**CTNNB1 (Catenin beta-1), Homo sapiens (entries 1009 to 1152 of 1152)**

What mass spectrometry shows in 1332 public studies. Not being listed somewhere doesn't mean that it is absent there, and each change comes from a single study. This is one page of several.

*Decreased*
- extracellular vesicles isolated from the interstitium of human colon tissue; colon tumour vs non-tumour mucosa: 2.3x (n=10)
- cultured human cancer cells carrying mutant p53 R273H; p53 and p62 double knockdown vs control shRNA: 1.9x (n=2)
- conditioned medium of human H1299 leader subpopulation cells vs conditioned medium of human H1299 follower subpopulation cells; leader vs follower subpopulation: 2.2x (n=4)
- adipocytes differentiated in culture from stromal vascular fraction cells of human subcutaneous adipose tissue; rosiglitazone vs solvent control: 2.8x (n=7)
- conditioned medium of human DiFi colorectal cancer cells; 3D bioreactor vs 2D plate culture, supermeres: 4.5x (n=3)
- pan-cytokeratin-positive keratinocytes laser-microdissected from FFPE skin biopsies of people; toxic epidermal necrolysis vs healthy skin: 2.1x (n=5)
- frontal cortex tissue homogenates from human donors; cerebral amyloid angiopathy vs non-demented controls (Braak 0-3): 1.5x (n=5)
- human HaCaT keratinocyte cell line; UVA irradiation (24 h) vs unirradiated: 1.7x (n=5)
- human HCC827 lung adenocarcinoma cells; gefitinib-resistant HCC827/GR vs parental HCC827: 1.7x (n=3)
- human HEK293 cells; COX6B1 knockout vs wild type: 1.5x (n=3)
- human HFF-1 foreskin fibroblasts; HCMV infection (72 h) vs mock, in wild-type cells: 1.8x (n=4)
- human HFF-1 foreskin fibroblasts; HCMV infection (48 h) vs mock, in ZAP knockout cells: 1.5x (n=4)
- human HFF-1 foreskin fibroblasts; HCMV infection (72 h) vs mock, in ZAP knockout cells: 1.7x (n=4)
- human HFF-1 foreskin fibroblast cells; monkeypox virus infection (24 h) vs mock infection (24 h): 3.1x (n=5)
- human HFFF-TERT fibroblasts; vaccinia virus 18 h vs 18 h mock: 1.3x (n=3)
- human Huh7 hepatoma cells; MERS-CoV infection (24 h) vs mock: 1.7x (n=3)
- H9 human embryonic stem cells differentiating into induced neurons by NGN2 induction; day 6 vs day 0 of neuronal differentiation: 1.3x (n=2)
- H9 human embryonic stem cells differentiating into induced neurons by NGN2 induction; day 8 vs day 0 of neuronal differentiation: 1.3x (n=2)
- infrarenal abdominal aorta tissue from human adults; aneurysm tissue without thrombus vs control aorta: 2.2x (n=5)
- small extracellular vesicles from the supernatant of human iPSC-derived astrocytes; JC polyomavirus infection (day 14) vs mock infection: 2x (n=4)
- small extracellular vesicles from the supernatant of human iPSC-derived astrocytes; JC polyomavirus infection (day 21) vs mock infection: 2.1x (n=4)
- small extracellular vesicles from the supernatant of human iPSC-derived astrocytes; JC polyomavirus infection (day 28) vs mock infection: 2.1x (n=4)
- small extracellular vesicles from the supernatant of human iPSC-derived astrocytes; TNFα and IL-1β stimulation (14 days) vs unstimulated: 2x (n=5)
- human NGN3-inducible iPSC-derived neurons (NGN3m line) differentiated in culture; day 3 vs day 0 of doxycycline-induced NGN3 differentiation: 1.8x (n=3)
- human JMSU1 bladder cancer cells; erdafitinib-resistant vs parental: 1.5x (n=3)
- human K029A melanoma cells; chronic BRAF-inhibitor resistant vs parental, both DMSO-treated: 10x (n=3)
- liver tissue of hepatocellular carcinoma patients; hepatocellular carcinoma tumor vs matched adjacent non-tumor tissue: 1.7x (n=8)
- lung tissue biopsies from adult patients; idiopathic pulmonary fibrosis vs control: 1.7x (n=11)
- lung tissue of non-small cell lung cancer patients; lung tumor vs normal tumor-adjacent tissue: 1.9x (n=25)
- human MDA-MB-231 breast cancer cells; Melbourne Medium vs conventional DMEM, both in 2D culture: 1.5x (n=4)
- human MDA-MB-231 breast cancer cells vs human MCF-10A breast epithelial cells; MDA-MB-231 triple-negative breast cancer cells vs non-tumorigenic MCF-10A cells: 5.3x (n=9)
- human MDA-MB-231 triple-negative breast cancer cells; radioresistant vs parental (radiosensitive): 2.9x (n=3)
- WHO grade I meningioma tumour tissue from patients; formalin-fixed paraffin-embedded vs fresh frozen preservation: 2.1x (n=8)
- primary human myotubes differentiated in culture from skeletal muscle myoblasts in serum-free medium; day 10 vs day 1 of differentiation, with IGF1: 1.7x (n=4)
- primary human nasal epithelial cells differentiated at air-liquid interface; SARS-CoV-2 infection (72 h) vs mock infection: 1.4x (n=6)
- human high-grade serous ovarian cancer cells; BCL2 inhibitor (72 h) vs DMSO: 1.8x (n=3)
- human pancreatic ductal adenocarcinoma cells; sotorasib (3 days) vs DMSO: 2.2x (n=3)
- human pancreatic ductal adenocarcinoma cells; sotorasib (5 days) vs DMSO: 2.9x (n=3)
- laser-microdissected cells from formalin-fixed prostate tissue of a patient with signet ring cell carcinoma; signet ring carcinoma cells vs non-cancerous epithelial cells: 1.9x (n=3)
- human induced pluripotent stem cell-derived retinal pigment epithelium monolayers; 12 h after enzymatic dissociation vs undissociated monolayer: 1.5x (n=3)
- human SW620 colorectal cancer cells; oxaliplatin vs untreated, both with scramble siRNA: 2.4x (n=3)
- human SW620 colorectal cancer cells; oxaliplatin vs untreated, both with OGT knockdown: 1.8x (n=3)
- human SW620 colorectal adenocarcinoma cells vs human SW480 colorectal adenocarcinoma cells; SW620 vs SW480 cells: 3x (n=3)
- human T-5H-FC#1 myxoid liposarcoma model cells transduced with lentiviral shRNA, grown as adherent monolayer cultures; GPX1 shRNA knockdown vs non-targeting control shRNA: 1.8x (n=3)
- human THP-1 cells; Semliki Forest virus infection vs mock: 1.7x (n=4)
- human U-2 OS osteosarcoma cells; 32 °C vs 37 °C in non-silencing control cells: 2.1x (n=4)
- human U-2 OS osteosarcoma cells; 32 °C vs 37 °C in CPSF6 knockdown cells: 1.7x (n=4)
- human UM-Chor1 chordoma cells expressing Cas9; TBXT-inhibiting DARPin D4 vs control DARPin E3_5, both with non-targeting sgRNA: 1.7x (n=3)
- human UM-Chor1 chordoma cells expressing Cas9; TBXT-inhibiting DARPin D4 vs control DARPin E3_5, both with IGFBP3 knockout: 1.5x (n=3)
- human WERI-RB1 retinoblastoma cells; etoposide-resistant WERI-ETOR vs parental WERI-RB1: 2x (n=5)

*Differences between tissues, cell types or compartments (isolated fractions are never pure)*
- Homo sapiens; embryonal carcinoma cells vs foreskin fibroblasts: 2.1x higher (n=3)
- Homo sapiens; primary adipocytes vs stromal vascular fraction: 4.7x lower (n=7)
- Homo sapiens ascites; EV-rich SEC fraction vs bulk protein SEC fraction: 11x higher (n=12)
- extracellular vesicles isolated by density gradient from postmortem brain tissue of individuals with Alzheimer's disease; density fraction 4 (endo-lysosomal-enriched EVs) vs fraction 1 (plasma membrane-enriched EVs): 2.4x higher (n=8)
- extracellular vesicles isolated by density gradient from postmortem brain tissue of individuals with Alzheimer's disease; density fraction 7 (mitochondria-enriched EVs) vs fraction 4 (endo-lysosomal-enriched EVs): 1.6x higher (n=8)
- extracellular vesicles isolated by density gradient from postmortem brain tissue of individuals with Alzheimer's disease; density fraction 8 vs fraction 1: 3x higher (n=5)
- archival FFPE triple-negative breast cancer tissue, laser-microdissected cellular neighborhoods; immune-enriched vs tumor-enriched cellular neighborhood: 2.6x lower (n=4)
- Homo sapiens cardiac progenitor cells extracellular vesicles; P1 subpopulation vs unfractionated bulk sEVs: 1.8x higher (n=4)
- small extracellular vesicles from human cardiac progenitor cell cultures, SEC-separated; P1 vs P2 subpopulation: 1.9x higher (n=4)
- Homo sapiens cultured cells; nucleus vs cytoplasm in mock-infected cells: 9.9x higher (n=4)
- Homo sapiens; cultured fibroblasts vs cultured keratinocytes: 2.6x lower (n=5)
- conditioned medium of human DiFi colorectal cancer cells; supermeres vs extracellular vesicle pellet, 2D culture: 2.1x lower (n=3)
- conditioned medium of human DiFi colorectal cancer cells; exomeres vs extracellular vesicle pellet, 3D culture: 2.3x lower (n=3)
- conditioned medium of human DiFi colorectal cancer cells; supermeres vs extracellular vesicle pellet, 3D culture: 10x lower (n=3)
- conditioned medium of human DiFi colorectal cancer cells grown in a 3D hollow-fiber bioreactor; heavy EVs vs small EVs: 13x lower (n=4)
- conditioned medium of human DiFi colorectal cancer cells grown in a 3D hollow-fiber bioreactor; non-vesicular fraction vs small EVs: quantified only in Small EVs (n=4)
- Homo sapiens; embryonic stem cells vs foreskin fibroblasts: 2.7x higher (n=3)
- laser-capture microdissected formalin-fixed lung tissue from humans; fibroblastic foci vs IPF alveoli: 3.3x lower (n=12)
- Homo sapiens; fibroblasts vs iPSCs: 1.4x higher (n=3)
- Homo sapiens HBMEC/ciB cells; plasma membrane vs crude membrane in HBMEC/ciB cells: 1.9x higher (n=3)
- Homo sapiens hCMEC/D3 cells; plasma membrane vs crude membrane in hCMEC/D3 cells: 2x higher (n=3)
- Homo sapiens; immortalized HCMEC/D3 cells vs primary HBMVEC: 2.6x lower (n=3)
- Homo sapiens; HCT116 vs HCT15 cells, both with BSA vehicle: 1.7x lower (n=6)
- Homo sapiens HEK293F cells; nuclear fraction vs cytoplasmic fraction: 5.2x higher (n=4)
- Homo sapiens; HepG2 cells vs PH5CH hepatocytes: 4.1x higher (n=3)
- Homo sapiens; hiPS cells vs HEK293 cells, both carrying inducible KRAB-dCas9: 8.4x higher (n=3)
- Homo sapiens iPSC-derived cortical neurons; neurites vs somata, wild-type ZNF804A: 1.6x higher (n=5)
- extracellular vesicles from conditioned medium of human Jurkat cells; 30,000 g pellet vs 10,000 g pellet: 1.8x higher (n=3)
- extracellular vesicles from conditioned medium of human Jurkat cells; 100,000 g pellet vs 10,000 g pellet: 2.5x higher (n=3)
- Homo sapiens; KURAMOCHI vs OVSAHO cells: 2.2x higher (n=6)
- Homo sapiens; KURAMOCHI vs CAOV3 cells: 1.7x higher (n=6)
- human heart tissue biopsies from patients undergoing mitral valve surgery; left atrium vs left ventricle: 2.8x lower (n=3)
- sorted cells of the IDH1-mutant astrocytoma-derived line LGG275 after growth factor withdrawal; CD44-negative GLAST-negative oligodendrocyte-like cells vs CD44-positive GLAST-positive astrocyte-like cells: 1.8x lower (n=3)
- Homo sapiens; liver sinusoidal endothelial cells vs hepatocytes: 2.8x lower (n=3)
- laser-microdissected formalin-fixed paraffin-embedded lung sections from people with idiopathic pulmonary fibrosis; blood vessels vs alveoli: 2.2x lower (n=3)
- extracellular vesicles from human MDA-MB-231 breast cancer cells; MoVes vs small EVs: 1.5x higher (n=3)
- human neural stem cells; nucleus vs cytosol: 1.5x higher (n=4)
- Homo sapiens; hSYN1::dTomato+ neurons vs SOX2::EGFP+ progenitors at day 40: 1.7x lower (n=3)
- Homo sapiens; hSYN1::dTomato+ neurons vs SOX2::EGFP+ progenitors at day 60: 1.5x lower (n=3)
- Homo sapiens; hSYN1::dTomato+ neurons vs SOX2::EGFP+ progenitors at day 90: 1.4x lower (n=3)
- Homo sapiens; islets vs exocrine tissue, non-pregnant: 1.6x lower (n=6)
- Homo sapiens; stroma vs tumor epithelium: 2.7x lower (n=15)
- Homo sapiens; RKO cells vs iPSCs: 5.8x lower (n=3)
- Homo sapiens; SCC-25 cells vs HSC-6 cells: 1.9x higher (n=3)
- human SW480 colorectal cancer cells; small extracellular vesicles vs cell lysate: 2.6x higher (n=3)
- human SW480 colorectal cancer cells; large extracellular vesicles vs cell lysate: 2.4x higher (n=3)
- human SW620 colorectal cancer cells; small extracellular vesicles vs cell lysate: 3.5x higher (n=3)
- human SW620 colorectal cancer cells; large extracellular vesicles vs cell lysate: 4x higher (n=3)
- Homo sapiens trophectoderm stem cells; extracellular vesicles vs whole cell lysate: 11x higher (n=6)
- Homo sapiens; whole adipose tissue vs stromal vascular fraction: 1.5x lower (n=7)

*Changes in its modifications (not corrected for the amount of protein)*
- S179 phosphorylation (P35222): human cardiac myocytes (HCM) in culture; 10% serum (10 min) vs untreated: 2.7x higher (n=4)
- S179 phosphorylation (P35222): human ML-1 cells; 10% serum (10 min) vs untreated: 4.3x higher (n=4)
- S191 phosphorylation (P35222): human foreskin fibroblast HFF-1 cells; monkeypox virus infection (24 h) vs mock: 2x lower (n=5)
- S191 phosphorylation (P35222): human OVCAR-8 ovarian cancer cells; brigatinib (2.5 µM, 24 h) vs untreated: 1.4x higher (n=3)
- S191 phosphorylation (P35222): human RPE1 epithelial cells; DYRK1B-SFB overexpression (doxycycline, 36 h) vs DYRK1B control line: 1.6x higher (n=2)
- S191 phosphorylation (P35222): human RPE-1 retinal pigment epithelial cells; DYRK1A(WT)-SFB overexpression vs parental: 3x higher (n=4)
- S191 phosphorylation (P35222): human RPE-1 retinal pigment epithelial cells; kinase-dead DYRK1A(K188R)-SFB vs wild-type DYRK1A-SFB overexpression: 4.4x lower (n=4)
- S191 phosphorylation (P35222): differentiated human SGBS adipocytes at day 12 vs human SGBS preadipocytes; differentiated adipocytes (solvent) vs preadipocytes: quantified only in preadipocytes (n=4)
- S191 phosphorylation (P35222): human pluripotent stem cells differentiating into cerebral organoids; 8 days vs 0 min of differentiation: 1.5x higher (n=4)
- S191 phosphorylation (P35222): human SW-480 colorectal adenocarcinoma cells; LB-100 (4 µM, 12 h) vs untreated: 1.6x lower (n=4)
- S191 phosphorylation (P35222): human U251 glioblastoma cells; 10 µM L41 (72 h) vs untreated: 1.9x lower (n=4)
- S191 phosphorylation (P35222): human U251 glioblastoma cells; 10 µM ALGERNON (72 h) vs untreated: 3.9x lower (n=4)
- S45 phosphorylation (P35222): human cardiac myocytes (HCM) in culture; 10% serum (10 min) vs untreated: 1.8x lower (n=4)
- S45 phosphorylation (P35222): human HaCaT cells; 10% serum (10 min) vs untreated: 1.6x lower (n=4)
- S45 phosphorylation (P35222): human ML-1 cells; 10% serum (10 min) vs untreated: 2.5x lower (n=4)
- S552 phosphorylation (P35222): human A549-ACE2 cells; SARS-CoV-2 infection (24 h) vs mock: 1.8x higher (n=3)
- S552 phosphorylation (P35222): human HaCaT cells; 10% serum (10 min) vs untreated: 2.4x higher (n=4)
- S552 phosphorylation (P35222): human HCT116 cells; Salmonella infection (30 min) vs uninfected: 1.8x higher (n=3)
- S552 phosphorylation (P35222): left ventricle myocardium of adult humans; advanced heart failure vs non-failing control: 1.9x lower (n=8)
- S552 phosphorylation (P35222): human hepatocellular carcinoma cells, phosphopeptide-enriched; glucagon vs vehicle: 9.8x higher (n=4)
- S552 phosphorylation (P35222): human foreskin fibroblast HFF-1 cells; monkeypox virus infection (12 h) vs mock: 2.8x higher (n=5)
- S552 phosphorylation (P35222): human MIA PaCa-2 cells; 10% serum (10 min) vs untreated: 2.2x higher (n=4)
- S552 phosphorylation (P35222): human MM.1S multiple myeloma cells; z-VAD-FMK added to carfilzomib vs carfilzomib alone: 2.7x higher (n=3)
- S552 phosphorylation (P35222): human RPE1 epithelial cells; DYRK1B-SFB overexpression (doxycycline, 36 h) vs DYRK1B control line: 1.4x higher (n=2)
- S552 phosphorylation (P35222): differentiated human SGBS adipocytes at day 12 vs human SGBS preadipocytes; differentiated adipocytes (solvent) vs preadipocytes: 15x lower (n=4)
- S552 phosphorylation (P35222): human SH-SY5Y neuroblastoma cells, serum-starved for 4 h; insulin (10 nM, 15 min) vs unstimulated: 1.8x higher (n=5)
- S552 phosphorylation (P35222): human SH-SY5Y neuroblastoma cells, serum-starved for 4 h; IGF-1 (10 nM, 15 min) vs unstimulated: 2.1x higher (n=6)
- S552 phosphorylation (P35222): human SH-SY5Y neuroblastoma cells, serum-starved for 4 h; 1Ins analog (10 nM, 15 min) vs unstimulated: 2.3x higher (n=6)
- S552 phosphorylation (P35222): human pluripotent stem cells differentiating into cerebral organoids; 4 days vs 0 min of differentiation: 1.7x higher (n=4)
- S552 phosphorylation (P35222): human pluripotent stem cells differentiating into cerebral organoids; 8 days vs 0 min of differentiation: 2.1x higher (n=4)
- S552 phosphorylation (P35222): human SW-480 colorectal adenocarcinoma cells; LB-100 (4 µM, 12 h) vs untreated: 2x higher (n=4)
- S675 phosphorylation (P35222): human cardiac myocytes (HCM) in culture; 10% serum (10 min) vs untreated: 1.5x higher (n=4)
- S675 phosphorylation (P35222): human HCT116 cells; Salmonella infection (30 min) vs uninfected: 1.7x higher (n=3)
- S675 phosphorylation (P35222): human HMEC-1 microvascular endothelial cells; cardiac progenitor cell EVs (30 min) vs PBS: 2.8x higher (n=3)
- S675 phosphorylation (P35222): human RMS559 rhabdomyosarcoma cells (FGFR4 V550L); LY2874455 (100 nM) vs FGF1 (100 ng/ml): 28x lower (n=3)
- S675 phosphorylation (P35222): human RPE-1 retinal pigment epithelial cells; DYRK1A(WT)-SFB overexpression vs parental: 1.5x higher (n=4)
- S675 phosphorylation (P35222): human RPE-1 retinal pigment epithelial cells; kinase-dead DYRK1A(K188R)-SFB vs wild-type DYRK1A-SFB overexpression: 1.9x lower (n=4)
- S675 phosphorylation (P35222): human pluripotent stem cells differentiating into cerebral organoids; 4 days vs 0 min of differentiation: 1.3x higher (n=4)
- S675 phosphorylation (P35222): human pluripotent stem cells differentiating into cerebral organoids; 8 days vs 0 min of differentiation: 1.3x higher (n=4)
- T551 phosphorylation (P35222): human RPE1 epithelial cells; DYRK1B-SFB overexpression (doxycycline, 36 h) vs DYRK1B control line: 1.8x higher (n=2)
- T551 phosphorylation (P35222): differentiated human SGBS adipocytes at day 12; 2 µM rosiglitazone vs solvent control: 2.2x lower (n=4)
- T551 phosphorylation (P35222): human pluripotent stem cells differentiating into cerebral organoids; 4 days vs 0 min of differentiation: 1.9x higher (n=4)
- T551 phosphorylation (P35222): human pluripotent stem cells differentiating into cerebral organoids; 8 days vs 0 min of differentiation: 2.1x higher (n=4)
- Y30 phosphorylation (P35222): human BT-474 cells; 10% serum (10 min) vs untreated: 1.7x lower (n=4)